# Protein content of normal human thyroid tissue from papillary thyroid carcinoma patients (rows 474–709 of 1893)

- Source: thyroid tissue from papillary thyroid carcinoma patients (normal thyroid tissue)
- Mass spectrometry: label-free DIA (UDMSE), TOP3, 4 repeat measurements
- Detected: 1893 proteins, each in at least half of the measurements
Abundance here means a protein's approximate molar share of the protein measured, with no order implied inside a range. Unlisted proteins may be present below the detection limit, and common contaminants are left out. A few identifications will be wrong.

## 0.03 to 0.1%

| Symbol | Accession | Description |
| --- | --- | --- |
| ACAA2 | P42765 | 3-ketoacyl-CoA thiolase, mitochondrial |
| ACTR2 | P61160 | Actin-related protein 2 |
| ACTR3 | P61158 | Actin-related protein 3 |
| AK2 | P54819 | Adenylate kinase 2, mitochondrial |
| AKAP9 | Q99996 | A-kinase anchor protein 9 |
| AKR7A2 | O43488 | Aflatoxin B1 aldehyde reductase member 2 |
| ALDH6A1 | Q02252 | Methylmalonate-semialdehyde/malonate-semialdehyde dehydrogenase [acylating], mitochondrial |
| ALDH7A1 | P49419 | Alpha-aminoadipic semialdehyde dehydrogenase |
| ALYREF | Q86V81 | THO complex subunit 4 |
| ANXA11 | P50995 | Annexin A11 |
| ANXA2P2 | A6NMY6 | Putative annexin A2-like protein |
| ANXA7 | P20073 | Annexin A7 |
| APMAP | Q9HDC9 | Adipocyte plasma membrane-associated protein |
| APOE | P02649 | Apolipoprotein E |
| ARPC2 | O15144 | Actin-related protein 2/3 complex subunit 2 |
| ARPC3 | O15145 | Actin-related protein 2/3 complex subunit 3 |
| ASS1 | P00966 | Argininosuccinate synthase |
| ATP1B1 | P05026 | Sodium/potassium-transporting ATPase subunit beta-1 |
| ATP5F1D | P30049 | ATP synthase F(1) complex subunit delta, mitochondrial |
| ATP5MK | Q96IX5 | ATP synthase F(0) complex subunit k, mitochondrial |
| ATP5PB | P24539 | ATP synthase peripheral stalk subunit b, mitochondrial |
| AZGP1 | P25311 | Zinc-alpha-2-glycoprotein |
| C4BPA | P04003 | C4b-binding protein alpha chain |
| CAPN1 | P07384 | Calpain-1 catalytic subunit |
| CAPN2 | P17655 | Calpain-2 catalytic subunit |
| CAPZA1 | P52907 | F-actin-capping protein subunit alpha-1 |
| CAPZA2 | P47755 | F-actin-capping protein subunit alpha-2 |
| CAPZB | P47756 | F-actin-capping protein subunit beta |
| CBX3 | Q13185 | Chromobox protein homolog 3 |
| CCT2 | P78371 | T-complex protein 1 subunit beta |
| CCT3 | P49368 | T-complex protein 1 subunit gamma |
| CCT4 | P50991 | T-complex protein 1 subunit delta |
| CCT6A | P40227 | T-complex protein 1 subunit zeta |
| CCT7 | Q99832 | T-complex protein 1 subunit eta |
| CLIC4 | Q9Y696 | Chloride intracellular channel protein 4 |
| CMPK1 | P30085 | UMP-CMP kinase |
| CNN1 | P51911 | Calponin-1 |
| COL18A1 | P39060 | Collagen alpha-1(XVIII) chain |
| COL4A1 | P02462 | Collagen alpha-1(IV) chain |
| CRIP1 | P50238 | Cysteine-rich protein 1 |
| CROCC2 | H7BZ55 | Ciliary rootlet coiled-coil protein 2 |
| CS | O75390 | Citrate synthase, mitochondrial |
| CST3 | P01034 | Cystatin-C |
| CTNNA1 | P35221 | Catenin alpha-1 |
| CTNND1 | O60716 | Catenin delta-1 |
| CTSZ | Q9UBR2 | Cathepsin Z |
| CUTA | O60888 | Protein CutA |
| DDAH2 | O95865 | Putative hydrolase DDAH2 |
| DDOST | P39656 | Dolichyl-diphosphooligosaccharide--protein glycosyltransferase 48 kDa subunit |
| DDX17 | Q92841 | Probable ATP-dependent RNA helicase DDX17 |
| DECR1 | Q16698 | 2,4-dienoyl-CoA reductase [(3E)-enoyl-CoA-producing], mitochondrial |
| DHX9 | Q08211 | ATP-dependent RNA helicase A |
| DLAT | P10515 | Dihydrolipoyllysine-residue acetyltransferase component of pyruvate dehydrogenase complex, mitochondrial |
| DLST | P36957 | Dihydrolipoyllysine-residue succinyltransferase component of 2-oxoglutarate dehydrogenase complex, mitochondrial |
| DNAH8 | Q96JB1 | Dynein axonemal heavy chain 8 |
| DPYSL3 | Q14195 | Dihydropyrimidinase-related protein 3 |
| EEF1D | P29692 | Elongation factor 1-delta |
| EEF1G | P26641 | Elongation factor 1-gamma |
| EHD1 | Q9H4M9 | EH domain-containing protein 1 |
| EIF4A2 | Q14240 | Eukaryotic initiation factor 4A-II |
| ERH | P84090 | Enhancer of rudimentary homolog |
| ETFA | P13804 | Electron transfer flavoprotein subunit alpha, mitochondrial |
| F13A1 | P00488 | Coagulation factor XIII A chain |
| F2 | P00734 | Prothrombin |
| F9 | P00740 | Coagulation factor IX |
| FABP5 | Q01469 | Fatty acid-binding protein 5 |
| FKBP2 | P26885 | Peptidyl-prolyl cis-trans isomerase FKBP2 |
| FSCN1 | Q16658 | Fascin |
| G6PD | P11413 | Glucose-6-phosphate 1-dehydrogenase |
| GATD3 | P0DPI2 | Glutamine amidotransferase-like class 1 domain-containing protein 3, mitochondrial |
| GCSH | P23434 | Glycine cleavage system H protein, mitochondrial |
| GLO1 | Q04760 | Lactoylglutathione lyase |
| GPD1L | Q8N335 | Glycerol-3-phosphate dehydrogenase 1-like protein |
| GPX1 | P07203 | Glutathione peroxidase 1 |
| GRHPR | Q9UBQ7 | Glyoxylate reductase/hydroxypyruvate reductase |
| H1-5 | P16401 | Histone H1.5 |
| H2BC19P | Q6DRA6 | Putative histone H2B type 2-D |
| HADH | Q16836 | Hydroxyacyl-coenzyme A dehydrogenase, mitochondrial |
| HINT1 | P49773 | Adenosine 5'-monophosphoramidase HINT1 |
| HINT2 | Q9BX68 | Adenosine 5'-monophosphoramidase HINT2 |
| HK1 | P19367 | Hexokinase-1 |
| HNRNPA0 | Q13151 | Heterogeneous nuclear ribonucleoprotein A0 |
| HNRNPF | P52597 | Heterogeneous nuclear ribonucleoprotein F |
| HNRNPH2 | P55795 | Heterogeneous nuclear ribonucleoprotein H2 |
| HSD17B4 | P51659 | Peroxisomal multifunctional enzyme type 2 |
| HSPA6 | P17066 | Heat shock 70 kDa protein 6 |
| HSPB6 | O14558 | Heat shock protein beta-6 |
| HYOU1 | Q9Y4L1 | Hypoxia up-regulated protein 1 |
| IDH2 | P48735 | Isocitrate dehydrogenase [NADP], mitochondrial |
| IGHV4-59 | P01825 | Immunoglobulin heavy variable 4-59 |
| IGKV2-28 | A0A075B6P5 | Immunoglobulin kappa variable 2-28 |
| IGKV2-40 | A0A087WW87 | Immunoglobulin kappa variable 2-40 |
| IGKV3-11 | P04433 | Immunoglobulin kappa variable 3-11 |
| ILF3 | Q12906 | Interleukin enhancer-binding factor 3 |
| ITIH1 | P19827 | Inter-alpha-trypsin inhibitor heavy chain H1 |
| ITIH4 | Q14624 | Inter-alpha-trypsin inhibitor heavy chain H4 |
| JCHAIN | P01591 | Immunoglobulin J chain |
| LAMB2 | P55268 | Laminin subunit beta-2 |
| LAMP1 | P11279 | Lysosome-associated membrane glycoprotein 1 |
| LAP3 | P28838 | Cytosol aminopeptidase |
| LASP1 | Q14847 | LIM and SH3 domain protein 1 |
| LTA4H | P09960 | Leukotriene A-4 hydrolase |
| LTF | P02788 | Lactotransferrin |
| MAOA | P21397 | Amine oxidase [flavin-containing] A |
| MATN2 | O00339 | Matrilin-2 |
| MFAP5 | Q13361 | Microfibrillar-associated protein 5 |
| MPO | P05164 | Myeloperoxidase |
| MTHFD1 | P11586 | C-1-tetrahydrofolate synthase, cytoplasmic |
| MYO1C | O00159 | Unconventional myosin-Ic |
| MYO9B | Q13459 | Unconventional myosin-IXb |
| NACA | E9PAV3 | Nascent polypeptide-associated complex subunit alpha, muscle-specific form |
| NAPRT | Q6XQN6 | Nicotinate phosphoribosyltransferase |
| NAXE | Q8NCW5 | NAD(P)H-hydrate epimerase |
| NPNT | Q6UXI9 | Nephronectin |
| OLFML1 | Q6UWY5 | Olfactomedin-like protein 1 |
| OTUB1 | Q96FW1 | Ubiquitin thioesterase OTUB1 |
| PAICS | P22234 | Bifunctional phosphoribosylaminoimidazole carboxylase/phosphoribosylaminoimidazole succinocarboxamide synthetase |
| PCMT1 | P22061 | Protein-L-isoaspartate(D-aspartate) O-methyltransferase |
| PCYOX1 | Q9UHG3 | Prenylcysteine oxidase 1 |
| PDCD6IP | Q8WUM4 | Programmed cell death 6-interacting protein |
| PDGFRB | P09619 | Platelet-derived growth factor receptor beta |
| PDLIM1 | O00151 | PDZ and LIM domain protein 1 |
| PFN2 | P35080 | Profilin-2 |
| PGLS | O95336 | 6-phosphogluconolactonase |
| PGM2 | Q96G03 | Phosphopentomutase |
| PHGDH | O43175 | D-3-phosphoglycerate dehydrogenase |
| PHPT1 | Q9NRX4 | 14 kDa phosphohistidine phosphatase |
| PKHD1L1 | Q86WI1 | Fibrocystin-L |
| PLIN3 | O60664 | Perilipin-3 |
| PLS3 | P13797 | Plastin-3 |
| PMP2 | P02689 | Myelin P2 protein |
| POR | P16435 | NADPH--cytochrome P450 reductase |
| POSTN | Q15063 | Periostin |
| PPA1 | Q15181 | Inorganic pyrophosphatase |
| PPP1CB | P62140 | Serine/threonine-protein phosphatase PP1-beta catalytic subunit |
| PPP2R1A | P30153 | Serine/threonine-protein phosphatase 2A 65 kDa regulatory subunit A alpha isoform |
| PRKAR1A | P10644 | cAMP-dependent protein kinase type I-alpha regulatory subunit |
| PRKCSH | P14314 | Glucosidase 2 subunit beta |
| PSAP | P07602 | Prosaposin |
| PSMA1 | P25786 | Proteasome subunit alpha type-1 |
| PSMA5 | P28066 | Proteasome subunit alpha type-5 |
| PSMA6 | P60900 | Proteasome subunit alpha type-6 |
| PSMA7 | O14818 | Proteasome subunit alpha type-7 |
| PSMB1 | P20618 | Proteasome subunit beta type-1 |
| PSMB3 | P49720 | Proteasome subunit beta type-3 |
| PSMB4 | P28070 | Proteasome subunit beta type-4 |
| PSMC3 | P17980 | 26S proteasome regulatory subunit 6A |
| PSME1 | Q06323 | Proteasome activator complex subunit 1 |
| PURA | Q00577 | Transcriptional activator protein Pur-alpha |
| PYGB | P11216 | Glycogen phosphorylase, brain form |
| QDPR | P09417 | Dihydropteridine reductase |
| RAC1 | P63000 | Ras-related C3 botulinum toxin substrate 1 |
| RANBP2 | P49792 | E3 SUMO-protein ligase RanBP2 |
| RAP1B | P61224 | Ras-related protein Rap-1b |
| RBP4 | P02753 | Retinol-binding protein 4 |
| RHOA | P61586 | Transforming protein RhoA |
| RNASET2 | O00584 | Ribonuclease T2 |
| RPL13A | P40429 | Large ribosomal subunit protein uL13 |
| RPL14 | P50914 | Large ribosomal subunit protein eL14 |
| RPL15 | P61313 | Large ribosomal subunit protein eL15 |
| RPL23 | P62829 | Large ribosomal subunit protein uL14 |
| RPL23A | P62750 | Large ribosomal subunit protein uL23 |
| RPL24 | P83731 | Large ribosomal subunit protein eL24 |
| RPL26 | P61254 | Large ribosomal subunit protein uL24 |
| RPL27A | P46776 | Large ribosomal subunit protein uL15 |
| RPL28 | P46779 | Large ribosomal subunit protein eL28 |
| RPL29 | P47914 | Large ribosomal subunit protein eL29 |
| RPL31 | P62899 | Large ribosomal subunit protein eL31 |
| RPL32 | P62910 | Large ribosomal subunit protein eL32 |
| RPL34 | P49207 | Large ribosomal subunit protein eL34 |
| RPL35 | P42766 | Large ribosomal subunit protein uL29 |
| RPL36 | Q9Y3U8 | Large ribosomal subunit protein eL36 |
| RPL4 | P36578 | Large ribosomal subunit protein uL4 |
| RPL7A | P62424 | Large ribosomal subunit protein eL8 |
| RPL8 | P62917 | Large ribosomal subunit protein uL2 |
| RPL9 | P32969 | Large ribosomal subunit protein uL6 |
| RPLP2 | P05387 | Large ribosomal subunit protein P2 |
| RPN1 | P04843 | Dolichyl-diphosphooligosaccharide--protein glycosyltransferase subunit 1 |
| RPN2 | P04844 | Dolichyl-diphosphooligosaccharide--protein glycosyltransferase subunit 2 |
| RPS10 | P46783 | Small ribosomal subunit protein eS10 |
| RPS12 | P25398 | Small ribosomal subunit protein eS12 |
| RPS15A | P62244 | Small ribosomal subunit protein uS8 |
| RPS17 | P08708 | Small ribosomal subunit protein eS17 |
| RPS19 | P39019 | Small ribosomal subunit protein eS19 |
| RPS26 | P62854 | Small ribosomal subunit protein eS26 |
| RPS27 | P42677 | Small ribosomal subunit protein eS27 |
| RPS28 | P62857 | Small ribosomal subunit protein eS28 |
| RPS5 | P46782 | Small ribosomal subunit protein uS7 |
| RPS7 | P62081 | Small ribosomal subunit protein eS7 |
| RPS9 | P46781 | Small ribosomal subunit protein uS4 |
| RTCB | Q9Y3I0 | RNA-splicing ligase RtcB homolog |
| RTN4RL2 | Q86UN3 | Reticulon-4 receptor-like 2 |
| RTRAF | Q9Y224 | RNA transcription, translation and transport factor protein |
| S100A1 | P23297 | Protein S100-A1 |
| SAR1B | Q9Y6B6 | Small COPII coat GTPase SAR1B |
| SDHA | P31040 | Succinate dehydrogenase [ubiquinone] flavoprotein subunit, mitochondrial |
| SELENOF | O60613 | Selenoprotein F |
| SEPTIN7 | Q16181 | Septin-7 |
| SERBP1 | Q8NC51 | SERPINE1 mRNA-binding protein 1 |
| SERPING1 | P05155 | Plasma protease C1 inhibitor |
| SERPINH1 | P50454 | Serpin H1 |
| SH3BGRL | O75368 | Adapter SH3BGRL |
| SIAE | Q9HAT2 | Sialate O-acetylesterase |
| SKP1 | P63208 | S-phase kinase-associated protein 1 |
| SMC3 | Q9UQE7 | Structural maintenance of chromosomes protein 3 |
| SNRPD1 | P62314 | Small nuclear ribonucleoprotein Sm D1 |
| SNRPD3 | P62318 | Small nuclear ribonucleoprotein Sm D3 |
| SNRPE | P62304 | Small nuclear ribonucleoprotein E |
| SORBS2 | O94875 | Sorbin and SH3 domain-containing protein 2 |
| SQOR | Q9Y6N5 | Sulfide:quinone oxidoreductase, mitochondrial |
| SRI | P30626 | Sorcin |
| SRP14 | P37108 | Signal recognition particle 14 kDa protein |
| SRP9 | P49458 | Signal recognition particle 9 kDa protein |
| SSB | P05455 | Lupus La protein |
| SSBP1 | Q04837 | Single-stranded DNA-binding protein, mitochondrial |
| SSR4 | P51571 | Translocon-associated protein subunit delta |
| SUCLG1 | P53597 | Succinate--CoA ligase [ADP/GDP-forming] subunit alpha, mitochondrial |
| SUMO2 | P61956 | Small ubiquitin-related modifier 2 |
| SYNE2 | Q8WXH0 | Nesprin-2 |
| TGFBI | Q15582 | Transforming growth factor-beta-induced protein ig-h3 |
| TMED10 | P49755 | Transmembrane emp24 domain-containing protein 10 |
| TMT1A | Q9H8H3 | Thiol S-methyltransferase TMT1A |
| TPP1 | O14773 | Tripeptidyl-peptidase 1 |
| TRIM28 | Q13263 | Transcription intermediary factor 1-beta |
| TSTD1 | Q8NFU3 | Thiosulfate:glutathione sulfurtransferase |
| TUBB1 | Q9H4B7 | Tubulin beta-1 chain |
| TXNDC5 | Q8NBS9 | Thioredoxin domain-containing protein 5 |
| UBE2L3 | P68036 | Ubiquitin-conjugating enzyme E2 L3 |
| UQCRH | P07919 | Cytochrome b-c1 complex subunit 6, mitochondrial |
| VARS1 | P26640 | Valine--tRNA ligase |
| YBX1 | P67809 | Y-box-binding protein 1 |

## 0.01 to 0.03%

| Gene name | Accession | Name |
| --- | --- | --- |
| ARPC1B | O15143 | Actin-related protein 2/3 complex subunit 1B |
| CTNNB1 | P35222 | Catenin beta-1 |
| HIBADH | P31937 | 3-hydroxyisobutyrate dehydrogenase, mitochondrial |
| RPS16 | P62249 | Small ribosomal subunit protein uS9 |
| STIP1 | P31948 | Stress-induced-phosphoprotein 1 |